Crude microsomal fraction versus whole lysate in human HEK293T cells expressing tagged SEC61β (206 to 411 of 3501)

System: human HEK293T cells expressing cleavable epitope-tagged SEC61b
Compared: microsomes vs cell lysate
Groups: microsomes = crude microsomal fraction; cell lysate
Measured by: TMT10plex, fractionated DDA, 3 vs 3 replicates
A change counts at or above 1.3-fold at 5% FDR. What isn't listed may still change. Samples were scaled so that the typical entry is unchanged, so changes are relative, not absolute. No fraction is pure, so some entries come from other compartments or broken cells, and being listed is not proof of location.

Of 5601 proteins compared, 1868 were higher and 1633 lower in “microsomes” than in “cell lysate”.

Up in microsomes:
SRSF1 (Serine/arginine-rich splicing factor 1): 3.9x, 3/3 agree; STX12 (Syntaxin-12): 3.9x, 3/3 agree; IGF2BP1 (Insulin-like growth factor 2 mRNA-binding protein 1): 3.9x, 3/3 agree; GALNT7 (N-acetylgalactosaminyltransferase 7): 3.9x, 3/3 agree; ATP11B (Phospholipid-transporting ATPase IF): 3.9x, 3/3 agree; DAGLB (Diacylglycerol lipase-beta): 3.9x, 3/3 agree; GEMIN2 (Gem-associated protein 2): 3.9x, 3/3 agree; L1RE1 (LINE-1 retrotransposable element ORF1 protein): 3.8x, 3/3 agree; TBC1D31 (TBC1 domain family member 31): 3.8x, 3/3 agree; IMPDH1 (Inosine-5'-monophosphate dehydrogenase 1): 3.8x, 3/3 agree; PTPRK (Receptor-type tyrosine-protein phosphatase kappa): 3.8x, 3/3 agree; EBNA1BP2 (Probable rRNA-processing protein EBP2): 3.8x, 3/3 agree; SRSF4 (Serine/arginine-rich splicing factor 4): 3.8x, 3/3 agree; TMEM9B (Transmembrane protein 9B): 3.8x, 3/3 agree; IGF2R (Cation-independent mannose-6-phosphate receptor): 3.7x, 3/3 agree; FAM114A2 (Protein FAM114A2): 3.7x, 3/3 agree; AGPAT1 (1-acyl-sn-glycerol-3-phosphate acyltransferase alpha): 3.7x, 3/3 agree; SNRPB (Small nuclear ribonucleoprotein-associated proteins B and B'): 3.7x, 3/3 agree; VAMP4 (Vesicle-associated membrane protein 4): 3.7x, 3/3 agree; SPRYD7 (SPRY domain-containing protein 7): 3.7x, 3/3 agree; ZBTB11 (Zinc finger and BTB domain-containing protein 11): 3.6x, 3/3 agree; FBXO45 (F-box/SPRY domain-containing protein 1): 3.6x, 3/3 agree; DNAJC13 (DnaJ homolog subfamily C member 13): 3.6x, 3/3 agree.
GRWD1 (Glutamate-rich WD repeat-containing protein 1): 3.6x, 3/3 agree; IGF2BP2 (Insulin-like growth factor 2 mRNA-binding protein 2): 3.6x, 3/3 agree; ENPP4 (Bis(5'-adenosyl)-triphosphatase ENPP4): 3.6x, 3/3 agree; PABPC1L2A (Polyadenylate-binding protein 1-like 2): 3.6x, 3/3 agree; HNRNPAB (Heterogeneous nuclear ribonucleoprotein A/B): 3.6x, 3/3 agree; LENG1 (Leukocyte receptor cluster member 1): 3.6x, 3/3 agree; FURIN (Furin): 3.6x, 3/3 agree; NOL12 (Nucleolar protein 12): 3.5x, 3/3 agree; LARP1 (La-related protein 1): 3.5x, 3/3 agree; RPLP2 (Large ribosomal subunit protein P2): 3.5x, 3/3 agree; DDX21 (Nucleolar RNA helicase 2): 3.5x, 3/3 agree; UPF1 (Regulator of nonsense transcripts 1): 3.5x, 3/3 agree; STAU1 (Double-stranded RNA-binding protein Staufen homolog 1): 3.5x, 3/3 agree; SYNGR2 (Synaptogyrin-2): 3.5x, 3/3 agree; GLG1 (Golgi apparatus protein 1): 3.5x, 3/3 agree; AGTRAP (Type-1 angiotensin II receptor-associated protein): 3.5x, 3/3 agree; REXO4 (RNA exonuclease 4): 3.5x, 3/3 agree; FAU (Ubiquitin-like FUBI-ribosomal protein eS30 fusion protein): 3.5x, 3/3 agree; IMPDH2 (Inosine-5'-monophosphate dehydrogenase 2): 3.5x, 3/3 agree; ENTPD7 (Ectonucleoside triphosphate diphosphohydrolase 7): 3.5x, 3/3 agree; CCDC86 (Coiled-coil domain-containing protein 86): 3.5x, 3/3 agree; HELZ (Probable helicase with zinc finger domain): 3.5x, 3/3 agree; KCT2 (Keratinocyte-associated transmembrane protein 2): 3.5x, 3/3 agree.
MFSD4B (Sodium-dependent glucose transporter 1): 3.5x, 3/3 agree; ZBTB41 (Zinc finger and BTB domain-containing protein 41): 3.4x, 3/3 agree; STX6 (Syntaxin-6): 3.4x, 3/3 agree; PPP1R12B (Protein phosphatase 1 regulatory subunit 12B): 3.4x, 3/3 agree; LMAN1 (Protein ERGIC-53): 3.4x, 3/3 agree; ZCRB1 (Zinc finger CCHC-type and RNA-binding motif-containing protein 1): 3.4x, 3/3 agree; HERC5 (E3 ISG15--protein ligase HERC5): 3.4x, 3/3 agree; BRIX1 (Ribosome biogenesis protein BRX1 homolog): 3.4x, 3/3 agree; STX8 (Syntaxin-8): 3.4x, 3/3 agree; DCAF4 (DDB1- and CUL4-associated factor 4): 3.4x, 3/3 agree; SRSF9 (Serine/arginine-rich splicing factor 9): 3.3x, 3/3 agree; TMED1 (Transmembrane emp24 domain-containing protein 1): 3.3x, 3/3 agree; HNRNPC (Heterogeneous nuclear ribonucleoproteins C1/C2): 3.3x, 3/3 agree; SUGP2 (SURP and G-patch domain-containing protein 2): 3.3x, 3/3 agree; NOP16 (Nucleolar protein 16): 3.3x, 3/3 agree; THRAP3 (Thyroid hormone receptor-associated protein 3): 3.3x, 3/3 agree; ST7 (Suppressor of tumorigenicity 7 protein): 3.3x, 3/3 agree; PEDS1 (Plasmanylethanolamine desaturase 1): 3.3x, 3/3 agree; PURA (Transcriptional activator protein Pur-alpha): 3.3x, 3/3 agree; SCAMP3 (Secretory carrier-associated membrane protein 3): 3.3x, 3/3 agree; CCDC137 (Coiled-coil domain-containing protein 137): 3.3x, 3/3 agree; DDX50 (ATP-dependent RNA helicase DDX50): 3.3x, 3/3 agree; PWP1 (Periodic tryptophan protein 1 homolog): 3.2x, 3/3 agree.
GPR180 (Integral membrane protein GPR180): 3.2x, 3/3 agree; KNOP1 (Lysine-rich nucleolar protein 1): 3.2x, 3/3 agree; RER1 (Protein RER1): 3.2x, 3/3 agree; SEZ6L2 (Seizure 6-like protein 2): 3.2x, 3/3 agree; RPL22L1 (Ribosomal protein eL22-like): 3.2x, 3/3 agree; SCAMP1 (Secretory carrier-associated membrane protein 1): 3.2x, 3/3 agree; RPL10 (Large ribosomal subunit protein uL16): 3.2x, 3/3 agree; RAB11FIP2 (Rab11 family-interacting protein 2): 3.2x, 3/3 agree; CLINT1 (Clathrin interactor 1): 3.2x, 3/3 agree; RPS17 (Small ribosomal subunit protein eS17): 3.2x, 3/3 agree; LMAN2L (VIP36-like protein): 3.2x, 3/3 agree; CEMIP2 (Cell surface hyaluronidase CEMIP2): 3.2x, 3/3 agree; NEURL4 (Neuralized-like protein 4): 3.2x, 3/3 agree; MESD (LRP chaperone MESD): 3.2x, 3/3 agree; LRCH4 (Leucine-rich repeat and calponin homology domain-containing protein 4): 3.2x, 3/3 agree; TPP2 (Tripeptidyl-peptidase 2): 3.1x, 3/3 agree; LMBRD2 (G-protein coupled receptor-associated protein LMBRD2): 3.1x, 3/3 agree; NSF (Vesicle-fusing ATPase): 3.1x, 3/3 agree; ATP6AP1 (V-type proton ATPase subunit S1): 3.1x, 3/3 agree; LNPEP (Leucyl-cystinyl aminopeptidase): 3.1x, 3/3 agree; LMAN2 (Vesicular integral-membrane protein VIP36): 3.1x, 3/3 agree; SYF2 (Pre-mRNA-splicing factor SYF2): 3.1x, 3/3 agree; TSPYL1 (Testis-specific Y-encoded-like protein 1): 3.1x, 3/3 agree.
TTF1 (Transcription termination factor 1): 3.1x, 3/3 agree; ZFYVE27 (Protrudin): 3.1x, 3/3 agree; RPS7 (Small ribosomal subunit protein eS7): 3.1x, 3/3 agree; SPRY1 (Protein sprouty homolog 1): 3.1x, 3/3 agree; HNRNPCL1 (Heterogeneous nuclear ribonucleoprotein C-like 1): 3.1x, 3/3 agree; GPR108 (Protein GPR108): 3.1x, 3/3 agree; SMN1 (Survival motor neuron protein): 3.1x, 3/3 agree; SRSF12 (Serine/arginine-rich splicing factor 12): 3.1x, 3/3 agree; SREBF2 (Sterol regulatory element-binding protein 2): 3.1x, 3/3 agree; GPR107 (Protein GPR107): 3.1x, 3/3 agree; MAGOH (Protein mago nashi homolog): 3.1x, 3/3 agree.

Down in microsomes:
ATP5PD (ATP synthase peripheral stalk subunit d, mitochondrial): 3.1x, 3/3 agree; PARL (Presenilin-associated rhomboid-like protein, mitochondrial): 3.1x, 3/3 agree; AIFM1 (Apoptosis-inducing factor 1, mitochondrial): 3.1x, 3/3 agree; METTL15 (12S rRNA N(4)-cytidine methyltransferase METTL15): 3.1x, 3/3 agree; CLPP (ATP-dependent Clp protease proteolytic subunit, mitochondrial): 3.1x, 3/3 agree; PDHA1 (Pyruvate dehydrogenase E1 component subunit alpha, somatic form, mitochondrial): 3.1x, 3/3 agree; ATAD3B (ATPase family AAA domain-containing protein 3B): 3.1x, 3/3 agree; MTHFD1L (Monofunctional C1-tetrahydrofolate synthase, mitochondrial): 3.1x, 3/3 agree; MRPL12 (Large ribosomal subunit protein bL12m): 3x, 3/3 agree; PITRM1 (Presequence protease, mitochondrial): 3x, 3/3 agree; PNPT1 (Polyribonucleotide nucleotidyltransferase 1, mitochondrial): 3x, 3/3 agree; ATAD3A (ATPase family AAA domain-containing protein 3A): 3x, 3/3 agree; SUCLA2 (Succinate--CoA ligase [ADP-forming] subunit beta, mitochondrial): 3x, 3/3 agree; ACSF3 (Malonate--CoA ligase ACSF3, mitochondrial): 3x, 3/3 agree; SLC25A5 (ADP/ATP translocase 2): 3x, 3/3 agree; MMUT (Methylmalonyl-CoA mutase, mitochondrial): 3x, 3/3 agree; AK3 (GTP:AMP phosphotransferase AK3, mitochondrial): 3x, 3/3 agree; VARS2 (Valine--tRNA ligase, mitochondrial): 3x, 3/3 agree; OAT (Ornithine aminotransferase, mitochondrial): 3x, 3/3 agree; FECH (Ferrochelatase, mitochondrial): 2.9x, 3/3 agree; NADK2 (NAD kinase 2, mitochondrial): 2.9x, 3/3 agree; HADHA (Trifunctional enzyme subunit alpha, mitochondrial): 2.9x, 3/3 agree.
OGDHL (2-oxoglutarate dehydrogenase-like, mitochondrial): 2.9x, 3/3 agree; CLPX (ATP-dependent clpX-like chaperone, mitochondrial): 2.9x, 3/3 agree; PAM16 (Mitochondrial import inner membrane translocase subunit TIM16): 2.9x, 3/3 agree; POLDIP2 (Polymerase delta-interacting protein 2): 2.9x, 3/3 agree; LARS2 (Leucine--tRNA ligase, mitochondrial): 2.9x, 3/3 agree; TRMT10C (tRNA methyltransferase 10 homolog C): 2.9x, 3/3 agree; ACADM (Medium-chain specific acyl-CoA dehydrogenase, mitochondrial): 2.9x, 3/3 agree; NFU1 (NFU1 iron-sulfur cluster scaffold homolog, mitochondrial): 2.9x, 3/3 agree; SOD2 (Superoxide dismutase [Mn], mitochondrial): 2.9x, 3/3 agree; SLC25A3 (Solute carrier family 25 member 3): 2.9x, 3/3 agree; TRAP1 (Heat shock protein 75 kDa, mitochondrial): 2.9x, 3/3 agree; PTCD1 (Pentatricopeptide repeat-containing protein 1, mitochondrial): 2.9x, 3/3 agree; ACADVL (Very long-chain specific acyl-CoA dehydrogenase, mitochondrial): 2.9x, 3/3 agree; ALDH1A3 (Retinaldehyde dehydrogenase 3): 2.8x, 3/3 agree; TUFM (Elongation factor Tu, mitochondrial): 2.8x, 3/3 agree; ME2 (NAD-dependent malic enzyme, mitochondrial): 2.8x, 3/3 agree; LRPPRC (Leucine-rich PPR motif-containing protein, mitochondrial): 2.8x, 3/3 agree; IVD (Isovaleryl-CoA dehydrogenase, mitochondrial): 2.8x, 3/3 agree; TIMM17B (Mitochondrial import inner membrane translocase subunit Tim17-B): 2.8x, 3/3 agree; TOMM20 (Mitochondrial import receptor subunit TOM20 homolog): 2.8x, 3/3 agree; ATP5PB (ATP synthase peripheral stalk subunit b, mitochondrial): 2.8x, 3/3 agree; PDHB (Pyruvate dehydrogenase E1 component subunit beta, mitochondrial): 2.8x, 3/3 agree.
HIBCH (3-hydroxyisobutyryl-CoA hydrolase, mitochondrial): 2.8x, 3/3 agree; SUOX (Sulfite oxidase, mitochondrial): 2.8x, 3/3 agree; DARS2 (Aspartate--tRNA ligase, mitochondrial): 2.8x, 3/3 agree; PHB2 (Prohibitin-2): 2.8x, 3/3 agree; HADH (Hydroxyacyl-coenzyme A dehydrogenase, mitochondrial): 2.8x, 3/3 agree; RPUSD3 (Mitochondrial mRNA pseudouridine synthase RPUSD3): 2.8x, 3/3 agree; MIPEP (Mitochondrial intermediate peptidase): 2.7x, 3/3 agree; SUPV3L1 (ATP-dependent RNA helicase SUPV3L1, mitochondrial): 2.7x, 3/3 agree; ZRANB2 (Zinc finger Ran-binding domain-containing protein 2): 2.7x, 3/3 agree; ATP5F1B (ATP synthase F(1) complex subunit beta, mitochondrial): 2.7x, 3/3 agree; BCKDHA (2-oxoisovalerate dehydrogenase subunit alpha, mitochondrial): 2.7x, 3/3 agree; SIX4 (Homeobox protein SIX4): 2.7x, 3/3 agree; SCO2 (Protein SCO2 homolog, mitochondrial): 2.7x, 3/3 agree; GUK1 (Guanylate kinase): 2.7x, 3/3 agree; NDUFV2 (NADH dehydrogenase [ubiquinone] flavoprotein 2, mitochondrial): 2.7x, 3/3 agree; UQCRB (Cytochrome b-c1 complex subunit 7): 2.7x, 3/3 agree; TBRG4 (FAST kinase domain-containing protein 4): 2.7x, 3/3 agree; CS (Citrate synthase, mitochondrial): 2.7x, 3/3 agree; APOO (MICOS complex subunit MIC26): 2.7x, 3/3 agree; SLC25A20 (Mitochondrial carnitine/acylcarnitine carrier protein): 2.7x, 3/3 agree; AGK (Acylglycerol kinase, mitochondrial): 2.7x, 3/3 agree; ATAD3C (ATPase family AAA domain-containing protein 3C): 2.7x, 3/3 agree.
TSNAX (Translin-associated protein X): 2.7x, 3/3 agree; MRPS11 (Small ribosomal subunit protein uS11m): 2.7x, 3/3 agree; CHAF1A (Chromatin assembly factor 1 subunit A): 2.7x, 3/3 agree; ACO2 (Aconitate hydratase, mitochondrial): 2.7x, 3/3 agree; DDX28 (Probable ATP-dependent RNA helicase DDX28): 2.7x, 3/3 agree; DBT (Lipoamide acyltransferase component of branched-chain alpha-keto acid dehydrogenase complex, mitochondrial): 2.7x, 3/3 agree; BAX (Apoptosis regulator BAX): 2.7x, 3/3 agree; FPGS (Folylpolyglutamate synthase, mitochondrial): 2.7x, 3/3 agree; GATB (Glutamyl-tRNA(Gln) amidotransferase subunit B, mitochondrial): 2.6x, 3/3 agree; RARS2 (Probable arginine--tRNA ligase, mitochondrial): 2.6x, 3/3 agree; ABCB7 (Iron-sulfur clusters transporter ABCB7, mitochondrial): 2.6x, 3/3 agree; SDHA (Succinate dehydrogenase [ubiquinone] flavoprotein subunit, mitochondrial): 2.6x, 3/3 agree; ETFB (Electron transfer flavoprotein subunit beta): 2.6x, 3/3 agree; NDUFA10 (NADH dehydrogenase [ubiquinone] 1 alpha subcomplex subunit 10, mitochondrial): 2.6x, 3/3 agree; SHMT2 (Serine hydroxymethyltransferase, mitochondrial): 2.6x, 3/3 agree; NT5DC2 (5'-nucleotidase domain-containing protein 2): 2.6x, 3/3 agree; MRPS23 (Small ribosomal subunit protein mS23): 2.6x, 3/3 agree; MRPS2 (Small ribosomal subunit protein uS2m): 2.6x, 3/3 agree; OGDH (2-oxoglutarate dehydrogenase complex component E1): 2.6x, 3/3 agree; H3-3A (Histone H3.3): 2.6x, 3/3 agree; MTX1 (Metaxin-1): 2.6x, 3/3 agree; BCL10 (B-cell lymphoma/leukemia 10): 2.6x, 3/3 agree.
ATF1 (Cyclic AMP-dependent transcription factor ATF-1): 2.6x, 3/3 agree; COX6C (Cytochrome c oxidase subunit 6C): 2.6x, 3/3 agree; RMND1 (Required for meiotic nuclear division protein 1 homolog): 2.6x, 3/3 agree; GLUD2 (Glutamate dehydrogenase 2, mitochondrial): 2.6x, 3/3 agree; NDUFC2 (NADH dehydrogenase [ubiquinone] 1 subunit C2): 2.6x, 3/3 agree; H3C1 (Histone H3.1): 2.6x, 3/3 agree; NDUFAF1 (Complex I intermediate-associated protein 30, mitochondrial): 2.6x, 3/3 agree; NRF1 (Nuclear respiratory factor 1): 2.6x, 3/3 agree; GCDH (Glutaryl-CoA dehydrogenase, mitochondrial): 2.6x, 3/3 agree; COX7A2L (Cytochrome c oxidase subunit 7A2-like, mitochondrial): 2.6x, 3/3 agree; DNMT3A (DNA (cytosine-5)-methyltransferase 3A): 2.6x, 3/3 agree; FH (Fumarate hydratase, mitochondrial): 2.6x, 3/3 agree; ATP5PO (ATP synthase peripheral stalk subunit OSCP, mitochondrial): 2.6x, 3/3 agree; HMGN1 (Non-histone chromosomal protein HMG-14): 2.6x, 3/3 agree; NNT (NAD(P) transhydrogenase, mitochondrial): 2.6x, 3/3 agree.